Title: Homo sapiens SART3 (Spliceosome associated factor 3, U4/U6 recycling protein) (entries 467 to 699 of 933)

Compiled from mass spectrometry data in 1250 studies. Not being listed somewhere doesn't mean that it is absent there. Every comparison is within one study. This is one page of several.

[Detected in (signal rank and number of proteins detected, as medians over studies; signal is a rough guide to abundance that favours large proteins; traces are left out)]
- SUP-T1 cells | no. 1100 of 2700 (2 studies, 820 to 1400)
- chorionic villi | no. 820 of 1500 (1 study)
- SK-BR-3 cells | no. 1600 of 5600 (3 studies, 700 to 2200)
- SKM-1 cells | no. 1600 of 6000 (1 study)
- liver metastasis | no. 1800 of 7000 (1 study)
- bladder cancer cell lines | no. 1500 of 4900 (1 study)
- A1847 cells | no. 1400 of 4400 (1 study)
- brain microvascular endothelial cells | no. 1500 of 5100 (4 studies, 1300 to 2000)
- SNU-475 cells | no. 680 of 1000 (1 study)
- CD8+ T cell clones | no. 1100 of 2800 (1 study)
- decidua | no. 920 of 1900 (1 study)
- Flp-In 293 cells | no. 1900 of 7700 (1 study)
- aortic endothelial cells | no. 1700 of 6100 (2 studies, 1500 to 1900)
- skin mast cells | no. 1200 of 2900 (1 study)
- C1R cells | no. 1000 of 2200 (1 study)
- CD4+ CAR-T cells | no. 1500 of 5100 (1 study)
- HPAC cells | no. 1400 of 4300 (2 studies, 1200 to 1600)
- SQ20B cells | no. 1200 of 3200 (1 study)
- iPSC-derived cardiomyocyte differentiation culture | no. 1400 of 4400 (1 study)
- MO3.13 cells | no. 1100 of 2600 (2 studies, 950 to 1200)
- HUVEC | no. 1700 of 6300 (6 studies, 1400 to 2100)
- KURAMOCHI cells | no. 1500 of 5100 (1 study)
- cardiac endothelial cells | no. 2000 of 8400 (1 study)
- CHLA-266 cells | no. 1100 of 2700 (1 study)
- MM6 cells | no. 1700 of 5900 (1 study)
- umbilical vein endothelial cells | no. 1600 of 5600 (4 studies, 1000 to 2100)
- HFF-1 cells | no. 1600 of 5400 (3 studies, 1400 to 1900)
- heart left ventricle | no. 1600 of 5300 (2 studies, 1500 to 1700)
- liver endothelial cells | no. 2000 of 8400 (1 study)
- MUTZ-3 cells | no. 1400 of 4200 (1 study)
- skeletal muscle | no. 1500 of 4700 (3 studies, 1400 to 3100)
- granulosa cells | no. 1500 of 4600 (3 studies, 1400 to 1500)
- diffuse intrinsic pontine glioma cells | no. 1100 of 2600 (1 study)
- lung endothelial cells | no. 2000 of 8500 (1 study)
- OV81.2 cells | no. 1900 of 7200 (1 study)
- ES-2 cells | no. 1500 of 4800 (1 study)
- Caki-2 cells | no. 1300 of 3300 (1 study)
- adipose tissue mast cells | no. 1200 of 3000 (1 study)
- T-REx-293 cells | no. 1800 of 7100 (2 studies, 1300 to 2400)
- liver spheroids | no. 1700 of 5900 (1 study)
- mesangial cells | no. 1800 of 6800 (1 study)
- gastric tumor tissue | no. 850 of 1500 (1 study)
- MCF10A cells | no. 1500 of 4500 (10 studies)
- kidney endothelial cells | no. 2000 of 8500 (1 study)
- BT-20 cells | no. 1700 of 6000 (2 studies, 910 to 2500)
- SGBS preadipocytes | no. 1100 of 2600 (1 study)
- OCI cells | no. 1200 of 2900 (1 study)
- esophagus | no. 1700 of 5800 (3 studies, 1500 to 2300)
- exocrine pancreas | no. 1700 of 5800 (2 studies, 1000 to 2400)
- LX-2 cells | no. 1900 of 7300 (2 studies, 1600 to 2200)
- JSQ-3 cells | no. 1300 of 3300 (1 study)
- cultured adipocytes | no. 1700 of 6000 (1 study)
- iPSC-derived cardiomyocytes | no. 1500 of 4600 (8 studies, middle half 1100 to 1600)
- HT-1080 cells | no. 1500 of 4600 (4 studies, 840 to 2200)
- PL45 cells | no. 1100 of 2500 (1 study)
- metastatic pancreatic ductal adenocarcinoma tumor | no. 1900 of 7000 (1 study)
- trophoblast stem cells | no. 1600 of 5200 (2 studies, 1200 to 2000)
- neutrophils | no. 1300 of 3100 (4 studies, 710 to 2100)
- keratinocytes | no. 1500 of 4200 (4 studies, 1300 to 2700)
- glioblastoma stem cells | no. 1200 of 2900 (2 studies, 1100 to 1400)
- 143B cells | no. 1500 of 4500 (1 study)
- OCI-AML3 cells | no. 1500 of 4300 (3 studies, 1200 to 2200)
- bone marrow leukemic blasts | no. 1100 of 2200 (1 study)
- SF188 cells | no. 1200 of 2800 (1 study)
- teratoma | no. 1300 of 3400 (1 study)
- cardiac organoids | no. 1700 of 5200 (2 studies, 1600 to 1700)
- triple-negative breast cancer cells | no. 1100 of 2300 (1 study)
- BT40 cells | no. 1600 of 4600 (1 study)
- glioblastoma primary cells | no. 1300 of 3200 (1 study)
- meninges | no. 1300 of 3100 (1 study)
- pancreatic stroma | no. 1700 of 5300 (1 study)
- blood outgrowth endothelial cells | no. 2100 of 8300 (1 study)
- RMG-1 cells | no. 1200 of 2500 (1 study)
- colorectal tumor | no. 1500 of 4000 (5 studies, 390 to 2400)
- HK-2 cells | no. 1600 of 4600 (2 studies, 730 to 2500)
- dermal lymphatic endothelial cells | no. 1600 of 4600 (1 study)
- nasal epithelium ALI culture | no. 1500 of 4300 (1 study)
- HSC-6 cells | no. 1300 of 3200 (1 study)
- HBEC3-KT cells | no. 1600 of 4600 (1 study)
- hepatocyte-like cells | no. 1300 of 3300 (1 study)
- nasal epithelium ALI culture (Homo sapiens with Severe acute respiratory syndrome coronavirus 2) | no. 1500 of 4300 (1 study)
- N/TERT keratinocytes | no. 1600 of 4700 (1 study)
- NUGC cells | no. 1100 of 2200 (1 study)
- ERα-CALUX cells | no. 1600 of 4700 (1 study)
- gastric tumor stroma | no. 940 of 1500 (1 study)
- colon mucosa | no. 1600 of 4200 (3 studies, 1200 to 2200)
- iPSC-derived midbrain progenitor cells | no. 2000 of 6700 (1 study)
- iPSC-derived dopaminergic neurons | no. 2200 of 8800 (1 study)
- thyroid gland | no. 1500 of 4100 (2 studies, 1400 to 1600)
- hepatic stellate cells | no. 1900 of 6400 (1 study)
- RD cells (Homo sapiens with Enterovirus A71) | no. 1200 of 2600 (1 study)
- H1944 cells | no. 1200 of 2700 (1 study)
- bone marrow | no. 1500 of 3800 (2 studies, 1300 to 1700)
- iPSC-derived neural stem cells (Homo sapiens with Dengue virus) | no. 940 of 1500 (1 study)
- stem cell-derived islets | no. 1700 of 4700 (1 study)
- RT-112 cells | no. 1200 of 2600 (2 studies, 1200 to 1300)
- colon | no. 1600 of 4400 (6 studies, 1000 to 2600)
- NCI-H1975 cells | no. 1800 of 5500 (2 studies, 1600 to 2000)
- U2OS cells | no. 1700 of 5000 (19 studies, middle half 1300 to 2100)
- frontal lobe | no. 1300 of 3000 (1 study)
- synovial fibroblasts | no. 1900 of 6000 (1 study)
- pancreatic tumor epithelium | no. 1400 of 3200 (1 study)
- iPSC-derived neural stem cells | no. 960 of 1500 (1 study)
- myospheres | no. 1200 of 2500 (1 study)
- vertebra | no. 1900 of 5700 (1 study)
- monocyte-derived mature dendritic cells (Homo sapiens with Human alphaherpesvirus 2) | no. 1500 of 3900 (1 study)
- skeletal muscle myotubes | no. 1500 of 3400 (2 studies, 1000 to 1900)
- endometrium | no. 1600 of 4000 (1 study)
- ileum | no. 1500 of 3500 (1 study)
- NCI-H2030 cells | no. 1900 of 5600 (2 studies, 1400 to 2300)
- skull | no. 1600 of 4200 (2 studies, 1300 to 2000)
- bone marrow mesenchymal stromal cells | no. 1700 of 4800 (2 studies, 1500 to 1900)
- soleus muscle | no. 1700 of 4700 (2 studies, 1100 to 2300)
- RCC4 cells | no. 2000 of 6300 (1 study)
- transplanted colon organoids | no. 1700 of 4700 (1 study)
- entorhinal cortex | no. 1800 of 4800 (1 study)
- limbal epithelial stem cells | no. 1600 of 4100 (1 study)
- organotypic epidermis | no. 2100 of 6700 (1 study)
- HFF-1 cells (Homo sapiens with Human betaherpesvirus 5) | no. 1800 of 5100 (1 study)
- stem cell-derived cardiomyocyte aggregates | no. 1600 of 4000 (1 study)
- U251 cells | no. 1900 of 5400 (3 studies, 1700 to 2400)
- macrophages | no. 1500 of 3600 (2 studies, 1500 to 1600)
- intestinal epithelial cell monolayers | no. 1900 of 5500 (1 study)
- white matter | no. 2100 of 6900 (1 study)
- QH cells | no. 1500 of 3500 (1 study)
- prostate tumor orthograft (Homo sapiens with Mus musculus) | no. 1400 of 3000 (1 study)
- HFE cells | no. 1100 of 1700 (1 study)
- brain | no. 1800 of 4900 (4 studies, 1700 to 2000)
- 3D bone model | no. 1500 of 3300 (1 study)
- cerebellum | no. 1600 of 3700 (4 studies, 1200 to 2000)
- lung airway cells | no. 1000 of 1500 (1 study)
- Expi293F cells | no. 1500 of 3400 (1 study)
- LN-18 cells | no. 1200 of 2300 (1 study)
- HMC3 cells | no. 2400 of 8100 (2 studies, 2300 to 2500)
- epithelium overlying fibroblastic foci | no. 1300 of 2500 (1 study)
- high-grade glioma | no. 1500 of 3500 (2 studies, 1100 to 2000)
- skin fibroblasts | no. 1700 of 4100 (9 studies, middle half 1500 to 1900)
- H292 cells | no. 1100 of 1700 (1 study)
- pancreatic β-like cell spheroids | no. 1300 of 2400 (1 study)
- endothelial colony forming cells | no. 2400 of 8300 (1 study)
- trigeminal ganglion | no. 1300 of 2300 (1 study)
- SCC-25 cells | no. 1500 of 3300 (1 study)
- olfactory mucosa | no. 1500 of 3300 (1 study)
- iPSC-derived neural stem cells (Homo sapiens with Zika virus) | no. 1000 of 1500 (1 study)
- OMM2.5 cells | no. 1500 of 3400 (1 study)
- dermal fibroblasts | no. 2000 of 5300 (10 studies, middle half 1800 to 2600)
- HPDE cells | no. 1300 of 2500 (1 study)
- A375R cells | no. 2000 of 5600 (1 study)
- exocrine pancreas parenchyma | no. 1300 of 2500 (1 study)
- glioblastoma tumor | no. 1500 of 3100 (1 study)
- iPSC-derived midbrain dopaminergic neurons | no. 2200 of 6800 (2 studies, 2200 to 2300)
- monocyte-derived mature dendritic cells (Homo sapiens with Human alphaherpesvirus 1) | no. 1700 of 3900 (1 study)
- SUIT-2 cells | no. 1400 of 2500 (1 study)
- lung alveoli | no. 1100 of 1700 (1 study)
- monocytes | no. 1500 of 2900 (4 studies, 910 to 2000)
- hippocampal graft (Homo sapiens with Mus musculus) | no. 2400 of 7600 (1 study)
- intestinal organoid monolayers (Homo sapiens with microbial community) | no. 2200 of 6300 (1 study)
- induced hepatocytes | no. 2100 of 5900 (1 study)
- cholangiocytes | no. 2400 of 7500 (1 study)
- adrenal gland | no. 2200 of 6300 (3 studies, 1500 to 2300)
- right atrium | no. 2000 of 5200 (2 studies, 1700 to 2300)
- UMRC-2 cells | no. 1400 of 2400 (1 study)
- LGG275 astrocytoma cells | no. 2000 of 5300 (1 study)
- perirhinal cortex | no. 2000 of 4900 (1 study)
- cortical neurons | no. 1300 of 2200 (1 study)
- air-liquid interface bronchial epithelial cultures (Homo sapiens with Rhinovirus C) | no. 1200 of 1900 (1 study)
- left ventricle | no. 2200 of 6200 (3 studies, 1600 to 3200)
- NCI-H1650 cells | no. 1600 of 3300 (1 study)
- neuroepithelial stem cells | no. 1600 of 3200 (1 study)
- SK-MEL-239 cells | no. 1900 of 4700 (1 study)
- CFPAC-1 cells | no. 1400 of 2300 (1 study)
- blood neutrophils | no. 1700 of 3500 (8 studies, middle half 1500 to 2100)
- LNCaP-abl cells | no. 1200 of 1900 (1 study)
- Hs 766T cells | no. 1500 of 2700 (1 study)
- oral squamous cell carcinoma | no. 1900 of 4600 (1 study)
- VL-17A cells | no. 2300 of 6100 (1 study)
- A549-ACE2 cells (Homo sapiens with Severe acute respiratory syndrome-related coronavirus) | no. 2200 of 5700 (1 study)
- bronchial epithelial cells (Homo sapiens with Severe acute respiratory syndrome-related coronavirus) | no. 2100 of 5400 (1 study)
- placental villi | no. 1700 of 3200 (1 study)
- lymph node | no. 1300 of 2000 (1 study)
- H1688 cells | no. 1400 of 2200 (1 study)
- bronchial epithelial cells (Homo sapiens with Severe acute respiratory syndrome coronavirus 2) | no. 2200 of 5400 (1 study)
- Huh7 cells (Homo sapiens with Dengue virus) | no. 1300 of 1800 (1 study)
- meibomian gland carcinoma cells | no. 1800 of 3800 (1 study)
- placental villi (Homo sapiens with Zika virus) | no. 1700 of 3200 (1 study)
- kidney | no. 1900 of 4200 (4 studies, 1500 to 2300)
- temporal artery | no. 1900 of 4200 (1 study)
- WI-38 cells | no. 1500 of 2500 (1 study)
- AGS cells | no. 2200 of 5300 (3 studies, 2000 to 2300)
- adrenal medulla | no. 1500 of 2400 (1 study)
- LPS141 cells | no. 2400 of 6600 (1 study)
- head and neck squamous cell carcinoma tumor | no. 2900 of 9200 (1 study)
- RPE1 cells | no. 2200 of 5100 (2 studies, 1200 to 3100)
- skin organoid epidermis | no. 2500 of 7100 (1 study)
- urinary bladder | no. 1700 of 3100 (2 studies, 980 to 2400)
- IMR-90 cells | no. 2600 of 7500 (1 study)
- THP-1 cells (Homo sapiens with Mycobacterium marinum) | no. 1700 of 3100 (1 study)
- bronchial epithelial cells | no. 1900 of 3700 (3 studies, 1200 to 2200)
- PANC-1 and stellate cell co-culture | no. 1400 of 2200 (1 study)
- CaOV3 cells | no. 2200 of 5000 (1 study)
- dental pulp stem cells | no. 2000 of 4400 (1 study)
- colon goblet cells | no. 2500 of 6800 (1 study)
- coronary artery endothelial cells | no. 1800 of 3400 (2 studies, 1300 to 2300)
- NCH82 cells | no. 1600 of 2600 (1 study)
- cytotrophoblast progenitor cells | no. 1700 of 2900 (1 study)
- cerebral cortex | no. 2300 of 5500 (4 studies, 1900 to 2600)
- OMM2.3 cells | no. 1800 of 3300 (1 study)
- hTERT-BJ-5ta fibroblasts | no. 1500 of 2300 (1 study)
- H1792 cells | no. 1700 of 2900 (1 study)
- cardiac microtissue | no. 1800 of 3300 (1 study)
- HMEC-1 cells | no. 1800 of 3300 (1 study)
- ABC-1 cells | no. 1800 of 3300 (1 study)
- BxPC-3 cells | no. 1800 of 3400 (2 studies)
- ACH-3P cells | no. 1600 of 2600 (1 study)
- H226 cells | no. 1800 of 3100 (1 study)
- gingival fibroblasts (Homo sapiens with Human alphaherpesvirus 1) | no. 2300 of 5200 (1 study)
- HGEK-16 gingival keratinocytes | no. 1800 of 3100 (1 study)
- mature monocyte-derived dendritic cells (Homo sapiens with human herpesvirus 1) | no. 1900 of 3800 (1 study)
- BT12 cells | no. 1500 of 2400 (1 study)
- monocyte-derived dendritic cells | no. 1500 of 2100 (1 study)
- podocytes | no. 1700 of 2700 (2 studies, 1600 to 1700)
- myotubes | no. 1900 of 3500 (2 studies, 1200 to 2600)
- left atrium | no. 2300 of 5300 (1 study)
- melanoma tumor | no. 1700 of 2700 (1 study)
- trophectoderm stem cells | no. 1800 of 3000 (1 study)
- left ventricle myocardium | no. 1700 of 2800 (1 study)
- HGEK-16 gingival keratinocytes (Homo sapiens with Aggregatibacter aphrophilus) | no. 1900 of 3300 (1 study)
- hippocampus | no. 2200 of 4700 (2 studies, 1900 to 2600)
- heart | no. 2000 of 3600 (2 studies, 1100 to 2800)
- skin | no. 2000 of 3600 (8 studies, middle half 1600 to 2200)
- monocyte-derived macrophages | no. 2500 of 5700 (6 studies, 2000 to 3300)
- NCI-H838 cells | no. 1900 of 3100 (1 study)
- myoblasts | no. 1700 of 2700 (2 studies, 1300 to 2100)